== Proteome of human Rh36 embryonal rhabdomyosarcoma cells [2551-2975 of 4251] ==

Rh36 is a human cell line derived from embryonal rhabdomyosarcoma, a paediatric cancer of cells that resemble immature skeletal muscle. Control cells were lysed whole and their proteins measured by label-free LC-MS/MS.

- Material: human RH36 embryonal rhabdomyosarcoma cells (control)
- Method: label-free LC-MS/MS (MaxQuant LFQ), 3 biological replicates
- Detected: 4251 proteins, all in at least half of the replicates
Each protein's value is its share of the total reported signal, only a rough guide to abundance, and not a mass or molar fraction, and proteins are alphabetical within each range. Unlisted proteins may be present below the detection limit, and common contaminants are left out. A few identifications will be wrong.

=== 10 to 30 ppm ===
ATP-binding cassette sub-family B member 10, mitochondrial (ABCB10); ATP-binding cassette sub-family B member 6 (ABCB6); Multidrug resistance-associated protein 1 (ABCC1); Isobutyryl-CoA dehydrogenase, mitochondrial (ACAD8); Acyl-coenzyme A thioesterase 8 (ACOT8); Gamma-adducin (ADD3); Adenylosuccinate synthetase isozyme 2 (ADSS2); Transcription factor Gibbin (AHDC1); A-kinase anchor protein 9 (AKAP9); Cytosolic 10-formyltetrahydrofolate dehydrogenase (ALDH1L1); Fructose-bisphosphate aldolase C (ALDOC); Dol-P-Glc:Glc(2)Man(9)GlcNAc(2)-PP-Dol alpha-1,2-glucosyltransferase (ALG10B/ALG10); Dolichyl pyrophosphate Glc1Man9GlcNAc2 alpha-1,3-glucosyltransferase (ALG8).
Centrosome-associated protein ALMS1 (ALMS1); Anillin (ANLN); Anthrax toxin receptor 2 (ANTXR2); AP-1 complex subunit mu-1 (AP1M1); AP-3 complex subunit delta-1 (AP3D1); AP-3 complex subunit mu-1 (AP3M1); ADP-ribosylation factor 5 (ARF5); Rho guanine nucleotide exchange factor 1 (ARHGEF1); ADP-ribosylation factor-like protein 1 (ARL1); ADP-ribosylation factor-like protein 8A (ARL8A); Actin-related protein 2/3 complex subunit 5 (ARPC5); Actin-related protein 2/3 complex subunit 5-like protein (ARPC5L); Histone chaperone ASF1B (ASF1B).
ATPase family AAA domain-containing protein 2 (ATAD2); Autophagy-related protein 9A (ATG9A); Copper transport protein ATOX1 (ATOX1); Phospholipid-transporting ATPase IG (ATP11C); V-type proton ATPase subunit C 1 (ATP6V1C1); V-type proton ATPase subunit H (ATP6V1H); BAR/IMD domain-containing adapter protein 2 (BAIAP2); B-cell CLL/lymphoma 7 protein family member A (BCL7A); D-beta-hydroxybutyrate dehydrogenase, mitochondrial (BDH1); BH3-interacting domain death agonist (BID); BolA-like protein 2 (BOLA2); 3'(2'),5'-bisphosphate nucleotidase 1 (BPNT1); Bromodomain-containing protein 3 (BRD3).
Calcium-regulated heat-stable protein 1 (CARHSP1); Carbonyl reductase [NADPH] 1 (CBR1); Coiled-coil domain-containing protein 12 (CCDC12); CD82 antigen (CD82); Cyclin-dependent kinase 4 (CDK4); Cyclin-dependent kinase 9 (CDK9); Centrin-2 (CETN2); Small ribosomal subunit protein mS37 (CHCHD1); MICOS complex subunit MIC25 (CHCHD6); Chromodomain-helicase-DNA-binding protein 7 (CHD7); Charged multivesicular body protein 2a (CHMP2A); Cysteine and histidine-rich domain-containing protein 1 (CHORDC1); Carbohydrate sulfotransferase 14 (CHST14).
Cip1-interacting zinc finger protein (CIZ1); CLIP-associating protein 2 (CLASP2); Clathrin interactor 1 (CLINT1); Calmin (CLMN); Lipid scramblase CLPTM1L (CLPTM1L); Clathrin light chain B (CLTB); Protein CMSS1 (CMSS1); CCR4-NOT transcription complex subunit 9 (CNOT9); Bifunctional coenzyme A synthase (COASY); Collagen alpha-1(I) chain (COL1A1); COMM domain-containing protein 8 (COMMD8); COP9 signalosome complex subunit 6 (COPS6); Cytochrome c oxidase copper chaperone (COX17).
Carboxypeptidase Q (CPQ); Protein disulfide isomerase CRELD2 (CRELD2); Peroxisomal carnitine O-octanoyltransferase (CROT); Cullin-4A (CUL4A); Diacylglycerol lipase-beta (DAGLB); Dynactin subunit 5 (DCTN5); DCN1-like protein 5 (DCUN1D5); N(G),N(G)-dimethylarginine dimethylaminohydrolase 1 (DDAH1); ATP-dependent DNA helicase DDX31 (DDX31); DNA fragmentation factor subunit alpha (DFFA); Pre-mRNA-splicing factor ATP-dependent RNA helicase DHX16 (DHX16); ATP-dependent RNA helicase DHX8 (DHX8); Disco-interacting protein 2 homolog B (DIP2B).
Disks large homolog 1 (DLG1); DNA methyltransferase 1-associated protein 1 (DMAP1); DnaJ homolog subfamily B member 12 (DNAJB12); DnaJ homolog subfamily C member 16 (DNAJC16); UDP-N-acetylglucosamine--dolichyl-phosphate N-acetylglucosaminephosphotransferase (DPAGT1); Protein C-mannosyl-transferase DPY19L1 (DPY19L1); Dihydropyrimidinase-related protein 3 (DPYSL3); Dr1-associated corepressor (DRAP1); D-aminoacyl-tRNA deacylase 1 (DTD1); Cytoplasmic dynein 1 light intermediate chain 2 (DYNC1LI2); Dynein light chain Tctex-type 1 (DYNLT1); Enoyl-CoA delta isomerase 1, mitochondrial (ECI1); EH domain-containing protein 4 (EHD4).
Peroxisomal bifunctional enzyme (EHHADH); Etoposide-induced protein 2.4 homolog (EI24); Eukaryotic translation initiation factor 1 (EIF1); Translation initiation factor eIF2B subunit alpha (EIF2B1); Translation initiation factor eIF2B subunit delta (EIF2B4); Eukaryotic translation initiation factor 2D (EIF2D); Eukaryotic translation initiation factor 4E type 2 (EIF4E2); Elongin-A (ELOA); ER membrane protein complex subunit 4 (EMC4); ER membrane protein complex subunit 6 (EMC6); Protein enabled homolog (ENAH); Endonuclease domain-containing 1 protein (ENDOD1); Endonuclease G, mitochondrial (ENDOG).
E1A-binding protein p400 (EP400); Mammalian ependymin-related protein 1 (EPDR1); Epoxide hydrolase 1 (EPHX1); Epsin-1 (EPN1); Erbin (ERBIN); Endoplasmic reticulum-Golgi intermediate compartment protein 2 (ERGIC2); Endoplasmic reticulum lectin 1 (ERLEC1); S-formylglutathione hydrolase (ESD); Envoplakin (EVPL); Acyl-CoA (8-3)-desaturase (FADS1); Fatty acid desaturase 3 (FADS3); FAS-associated factor 1 (FAF1); Protein NOXP20 (FAM114A1).
Protein FAM210A (FAM210A); FAST kinase domain-containing protein 5, mitochondrial (FASTKD5); Alpha-ketoglutarate-dependent dioxygenase FTO (FTO); FUN14 domain-containing protein 2 (FUNDC2); RNA-binding protein FXR2 (FXR2); Frizzled-7 (FZD7); Glucose-6-phosphatase 3 (G6PC3); Polypeptide N-acetylgalactosaminyltransferase 1 (GALNT1); Growth arrest-specific protein 1 (GAS1); Glutamyl-tRNA(Gln) amidotransferase subunit B, mitochondrial (GATB); Rab GDP dissociation inhibitor alpha (GDI1); GH3 domain-containing protein (GHDC); Alpha-galactosidase A (GLA).
Glutaredoxin-3 (GLRX3); Glutamine synthetase (GLUL); Guanine nucleotide-binding protein G(I)/G(S)/G(O) subunit gamma-5 (GNG5); Guanine nucleotide-binding protein-like 1 (GNL1); Golgin subfamily A member 4 (GOLGA4); Golgi membrane protein 1 (GOLM1); Glycerol-3-phosphate acyltransferase 3 (GPAT3); Neuronal membrane glycoprotein M6-b (GPM6B); Protein GPR107 (GPR107); Alanine aminotransferase 2 (GPT2); Glutathione S-transferase Mu 3 (GSTM3); Transcription initiation factor IIE subunit beta (GTF2E2); General transcription factor IIF subunit 1 (GTF2F1).
General transcription factor IIF subunit 2 (GTF2F2); General transcription factor IIH subunit 4 (GTF2H4); 5-taurinomethyluridine-[tRNA] synthase subunit GTPB3, mitochondrial (GTPBP3); Glucoside xylosyltransferase 1 (GXYLT1); Glycogen [starch] synthase, muscle (GYS1); GDH/6PGL endoplasmic bifunctional protein (H6PD); Very-long-chain (3R)-3-hydroxyacyl-CoA dehydratase 2 (HACD2); 2-hydroxyacyl-CoA lyase 1 (HACL1); Hydroxyacylglutathione hydrolase, mitochondrial (HAGH); HBS1-like protein (HBS1L); HIG1 domain family member 1A, mitochondrial (HIGD1A/HIGD1C); HIG1 domain family member 2A, mitochondrial (HIGD2A); Helicase-like transcription factor (HLTF).
BLOC-2 complex member HPS6 (HPS6); Heat shock 70 kDa protein 4L (HSPA4L); 17S U2 SnRNP complex component HTATSF1 (HTATSF1); Huntingtin-interacting protein K (HYPK); Insulin-like growth factor 2 (IGF2); Inverted formin-2 (INF2); Inositol polyphosphate 5-phosphatase K (INPP5K); Integrator complex subunit 14 (INTS14); Integrator complex subunit 4 (INTS4); Importin-4 (IPO4); IST1 homolog (IST1); Pre-mRNA-splicing factor ISY1 homolog (ISY1); Inositol-3-phosphate synthase 1 (ISYNA1).
Integrin beta-5 (ITGB5); Inositol 1,4,5-trisphosphate-gated calcium channel ITPR3 (ITPR3); Jupiter microtubule associated homolog 1 (JPT1); Histone acetyltransferase KAT7 (KAT7); Lysine-specific demethylase 2A (KDM2A); 3-ketodihydrosphingosine reductase (KDSR); Kinesin-like protein KIF2A (KIF2A); Outer kinetochore KNL1 complex subunit KNL1 (KNL1); Importin subunit alpha-5 (KPNA1); Endoribonuclease LACTB2 (LACTB2); Ragulator complex protein LAMTOR3 (LAMTOR3); Glutathione S-transferase LANCL1 (LANCL1); Lipid droplet-associated hydrolase (LDAH).
RNA polymerase-associated protein LEO1 (LEO1); LIM domain-containing protein 1 (LIMD1); DISP complex protein LRCH3 (LRCH3); Leucine-rich repeat-containing protein 40 (LRRC40); Leucine-rich repeat and WD repeat-containing protein 1 (LRWD1); Protein LSM12 (LSM12); Protein LSM14 homolog A (LSM14A); Acyl-protein thioesterase 1 (LYPLA1); Mitotic spindle assembly checkpoint protein MAD1 (MAD1L1); Mitotic spindle assembly checkpoint protein MAD2A (MAD2L1); Methionine--tRNA ligase, mitochondrial (MARS2); Mini-chromosome maintenance complex-binding protein (MCMBP); Calcium uniporter regulatory subunit MCUb, mitochondrial (MCUB).
Mediator of RNA polymerase II transcription subunit 14 (MED14); Mediator of RNA polymerase II transcription subunit 24 (MED24); Alpha-1,3-mannosyl-glycoprotein 2-beta-N-acetylglucosaminyltransferase (MGAT1); Methylated-DNA--protein-cysteine methyltransferase (MGMT); Multiple inositol polyphosphate phosphatase 1 (MINPP1); Mitochondrial intermediate peptidase (MIPEP); Corrinoid adenosyltransferase MMAB (MMAB); MOB kinase activator 1A (MOB1A/MOB1B); M-phase phosphoprotein 6 (MPHOSPH6); M-phase phosphoprotein 8 (MPHOSPH8); Large ribosomal subunit protein bL33m (MRPL33); Large ribosomal subunit protein bL34m (MRPL34); Large ribosomal subunit protein mL63 (MRPL57).
Small ribosomal subunit protein bS21m (MRPS21); Small ribosomal subunit protein uS3m (MRPS24); Small ribosomal subunit protein mS33 (MRPS33); NADH-ubiquinone oxidoreductase chain 1 (MT-ND1); Mitochondrial amidoxime reducing component 2 (MTARC2); Transcription termination factor 3, mitochondrial (MTERF3); Translation initiation factor IF-2, mitochondrial (MTIF2); Major vault protein (MVP); Myosin light chain 4 (MYL4); Myosin light chain 6B (MYL6B); N-alpha-acetyltransferase 50 (NAA50); NAD kinase 2, mitochondrial (NADK2); Alpha-N-acetylgalactosaminidase (NAGA).
Nicotinamide phosphoribosyltransferase (NAMPT); Gamma-soluble NSF attachment protein (NAPG); Condensin-2 complex subunit G2 (NCAPG2); Nuclear cap-binding protein subunit 3 (NCBP3); Nuclear receptor corepressor 1 (NCOR1); NADH dehydrogenase [ubiquinone] 1 alpha subcomplex subunit 3 (NDUFA3); NADH dehydrogenase [ubiquinone] 1 alpha subcomplex subunit 7 (NDUFA7); Complex I intermediate-associated protein 30, mitochondrial (NDUFAF1); NADH dehydrogenase [ubiquinone] 1 beta subcomplex subunit 1 (NDUFB1); Nectin-2 (NECTIN2); Ubiquitin-like protein NEDD8 (NEDD8); Neudesin (NENF); Sialidase-1 (NEU1).
NF-X1-type zinc finger protein NFXL1 (NFXL1); Neugrin (NGRN); Notchless protein homolog 1 (NLE1); Ribosome biogenesis protein NOP53 (NOP53); Neurogenic locus notch homolog protein 2 (NOTCH2); Nardilysin (NRDC); Ribosome biogenesis protein NSA2 homolog (NSA2); E3 SUMO-protein ligase NSE2 (NSMCE2); Non-structural maintenance of chromosomes element 4 homolog A (NSMCE4A); 5'-nucleotidase (NT5E); Neurotrimin (NTM); N-terminal Xaa-Pro-Lys N-methyltransferase 1 (NTMT1); Tudor-interacting repair regulator protein (NUDT16L1).
ADP-ribose pyrophosphatase, mitochondrial (NUDT9); Nucleoporin NUP42 (NUP42); Origin recognition complex subunit 2 (ORC2); Origin recognition complex subunit 5 (ORC5); Oxysterol-binding protein-related protein 1 (OSBPL1A); 3-oxoacyl-[acyl-carrier-protein] synthase, mitochondrial (OXSM); Platelet-activating factor acetylhydrolase IB subunit alpha2 (PAFAH1B2); Platelet-activating factor acetylhydrolase IB subunit alpha1 (PAFAH1B3); Probable proline--tRNA ligase, mitochondrial (PARS2); Alpha-parvin (PARVA); Lymphokine-activated killer T-cell-originated protein kinase (PBK); PCI domain-containing protein 2 (PCID2); Ethanolamine-phosphate cytidylyltransferase (PCYT2).
Programmed cell death protein 10 (PDCD10); Programmed cell death protein 4 (PDCD4); Peptide deformylase, mitochondrial (PDF); [Pyruvate dehydrogenase (acetyl-transferring)] kinase isozyme 1, mitochondrial (PDK1); Peroxisomal trans-2-enoyl-CoA reductase (PECR); Prefoldin subunit 1 (PFDN1); ATP-dependent 6-phosphofructokinase, liver type (PFKL); Phosphoacetylglucosamine mutase (PGM3); CDP-diacylglycerol--glycerol-3-phosphate 3-phosphatidyltransferase, mitochondrial (PGS1); 14 kDa phosphohistidine phosphatase (PHPT1); GPI-anchor transamidase component PIGU (PIGU); Presequence protease, mitochondrial (PITRM1); Phospholipase B-like 1 (PLBD1).
Plastin-3 (PLS3); Plexin-A1 (PLXNA1); Patatin-like phospholipase domain-containing protein 6 (PNPLA6); Protein O-glucosyltransferase 1 (POGLUT1); Protein O-glucosyltransferase 2 (POGLUT2); DNA polymerase epsilon subunit 3 (POLE3); DNA-directed RNA polymerases I and III subunit RPAC1 (POLR1C); DNA-directed RNA polymerases I, II, and III subunit RPABC5 (POLR2L); DNA-directed RNA polymerase III subunit RPC3 (POLR3C); Protein O-mannose kinase (POMK); Protoporphyrinogen oxidase (PPOX); Protein phosphatase 1 regulatory subunit 14B (PPP1R14B); Serine/threonine-protein phosphatase 2A 56 kDa regulatory subunit delta isoform (PPP2R5D).
Calcineurin subunit B type 1 (PPP3R1); Serine/threonine-protein phosphatase 4 regulatory subunit 2 (PPP4R2); Serine/threonine-protein phosphatase 4 regulatory subunit 3A (PPP4R3A); Serine/threonine-protein phosphatase 6 catalytic subunit (PPP6C); Lysosomal thioesterase PPT2 (PPT2); Polyglutamine-binding protein 1 (PQBP1); Protein regulator of cytokinesis 1 (PRC1); Endothelial protein C receptor (PROCR); Ribose-phosphate pyrophosphokinase 2 (PRPS2); Protein PRRC2A (PRRC2A); Protein PRRC2C (PRRC2C); 26S proteasome non-ATPase regulatory subunit 10 (PSMD10); Phosphatidylserine synthase 2 (PTDSS2).
Tyrosine-protein phosphatase non-receptor type 2 (PTPN2); Tyrosine-protein phosphatase non-receptor type 23 (PTPN23); Pumilio homolog 3 (PUM3); Poliovirus receptor (PVR); Paxillin (PXN); Transcriptional regulator QRICH1 (QRICH1); Queuine tRNA-ribosyltransferase catalytic subunit 1 (QTRT1); Ras-related protein Rab-12 (RAB12); Ras-related protein Rab-27B (RAB27B); Ras-related protein Rab-2B (RAB2B); Ras-related protein Rab-32 (RAB32); Rab3 GTPase-activating protein non-catalytic subunit (RAB3GAP2); Ras-related protein Rab-8B (RAB8B).
Rac GTPase-activating protein 1 (RACGAP1); Ras-related protein Rap-1A (RAP1A); Ras-related protein Rap-2b (RAP2B); RNA-binding protein 5 (RBM5); RNA-binding motif, single-stranded-interacting protein 1 (RBMS1); Man(5)GlcNAc(2)-PP-dolichol translocation protein RFT1 (RFT1); Raftlin (RFTN1); GTP-binding protein Rheb (RHEB); 2-iminobutanoate/2-iminopropanoate deaminase (RIDA); E3 ubiquitin-protein ligase BRE1B (RNF40); mRNA cap guanine-N(7) methyltransferase (RNMT); Ribonucleoside-diphosphate reductase subunit M2 (RRM2); Ribosomal RNA-processing protein 8 (RRP8).
Ras suppressor protein 1 (RSU1); Reticulon-1 (RTN1); RING1 and YY1-binding protein (RYBP); Protein S100-A16 (S100A16); Splicing factor, arginine/serine-rich 19 (SCAF1); Scavenger receptor class B member 1 (SCARB1); Protein SDA1 homolog (SDAD1); SEC23-interacting protein (SEC23IP); Selenoprotein H (SELENOH); Ethanolaminephosphotransferase 1 (SELENOI); Selenoprotein N (SELENON); Thioredoxin reductase-like selenoprotein T (SELENOT); Splicing factor, suppressor of white-apricot homolog (SFSWAP).
SH3 domain-containing kinase-binding protein 1 (SH3KBP1); NAD-dependent protein deacetylase sirtuin-2 (SIRT2); Mitochondrial glutathione transporter SLC25A40 (SLC25A40); Zinc transporter 7 (SLC30A7); Kanadaptin (SLC4A1AP); Sodium bicarbonate cotransporter 3 (SLC4A7); Sarcolemmal membrane-associated protein (SLMAP); Small integral membrane protein 20 (SMIM20); Sorting nexin-17 (SNX17); Sortilin (SORT1); Transcription factor Sp3 (SP3); C-Jun-amino-terminal kinase-interacting protein 4 (SPAG9); Protein spinster homolog 1 (SPNS1).
Serine palmitoyltransferase 2 (SPTLC2); Splicing regulatory glutamine/lysine-rich protein 1 (SREK1); SRSF protein kinase 2 (SRPK2); Stimulator of interferon genes protein (STING1); Surfeit locus protein 6 (SURF6); Polycomb protein SUZ12 (SUZ12); Supervillin (SVIL); Pre-mRNA-splicing factor SYF2 (SYF2); Synemin (SYNM); Synaptopodin-2 (SYNPO2); E3 ubiquitin-protein ligase synoviolin (SYVN1); Transcription initiation factor TFIID subunit 4 (TAF4); Transcription initiation factor TFIID subunit 5 (TAF5).
Transcription initiation factor TFIID subunit 6 (TAF6); TBC1 domain family member 1 (TBC1D1); TBC1 domain family member 13 (TBC1D13); THUMP domain-containing protein 1 (THUMPD1); Fructose-2,6-bisphosphatase TIGAR (TIGAR); Mitochondrial import inner membrane translocase subunit Tim17-A (TIMM17A); Tight junction protein 1 (TJP1); Tolloid-like protein 2 (TLL2); Translation machinery-associated protein 7 (TMA7); Cell cycle control protein 50A (TMEM30A); Transmembrane protein 50A (TMEM50A); Transmembrane protein 70, mitochondrial (TMEM70); Transmembrane protein 87A (TMEM87A).
Proton-transporting V-type ATPase complex assembly regulator TMEM9 (TMEM9); Transportin-2 (TNPO2); TOX high mobility group box family member 4 (TOX4); Trophoblast glycoprotein (TPBG); tRNA dimethylallyltransferase (TRIT1); tRNA (guanine(27)-N(2))-dimethyltransferase (TRMT1L); tRNA (adenine(58)-N(1))-methyltransferase non-catalytic subunit TRM6 (TRMT6); tRNA (adenine(58)-N(1))-methyltransferase catalytic subunit TRMT61A (TRMT61A); tRNA (adenine(58)-N(1))-methyltransferase, mitochondrial (TRMT61B); CCA tRNA nucleotidyltransferase 1, mitochondrial (TRNT1); Tumor susceptibility gene 101 protein (TSG101); Tetraspanin-3 (TSPAN3); Pre-rRNA-processing protein TSR1 homolog (TSR1).
Thiosulfate sulfurtransferase (TST); Twinfilin-2 (TWF2); Thioredoxin domain-containing protein 17 (TXNDC17); Uveal autoantigen with coiled-coil domains and ankyrin repeats (UACA); NEDD8-conjugating enzyme Ubc12 (UBE2M); Ubiquitin conjugation factor E4 A (UBE4A); UBX domain-containing protein 1 (UBXN1); UBX domain-containing protein 7 (UBXN7); Ubiquitin-fold modifier-conjugating enzyme 1 (UFC1); Ubiquinol-cytochrome-c reductase complex assembly factor 3 (UQCC3); Ubiquitin carboxyl-terminal hydrolase 9X (USP9X/USP9Y); U3 small nucleolar RNA-associated protein 25 homolog (UTP25); Vesicle-associated membrane protein 7 (VAMP7).
Prefoldin subunit 3 (VBP1); Vacuole membrane protein 1 (VMP1); WD repeat and FYVE domain-containing protein 1 (WDFY1); WD repeat and HMG-box DNA-binding protein 1 (WDHD1); Wolframin (WFS1); DNA repair protein complementing XP-C cells (XPC); Xaa-Pro aminopeptidase 3 (XPNPEP3); Endoribonuclease YbeY (YBEY); Y-box-binding protein 3 (YBX3); Protein YIF1A (YIF1A); Protein YIF1B (YIF1B); Protein YIPF5 (YIPF5); Synaptobrevin homolog YKT6 (YKT6).
Protein archease (ZBTB8OS); Zinc finger CCCH domain-containing protein 13 (ZC3H13); Zinc finger CCCH-type antiviral protein 1-like (ZC3HAV1L); Zinc finger C3HC-type protein 1 (ZC3HC1); E3 ubiquitin-protein ligase ZFP91 (ZFP91); Zinc finger MYND domain-containing protein 11 (ZMYND11); Zinc finger protein 384 (ZNF384); Zinc finger protein 629 (ZNF629); Zinc finger protein 768 (ZNF768).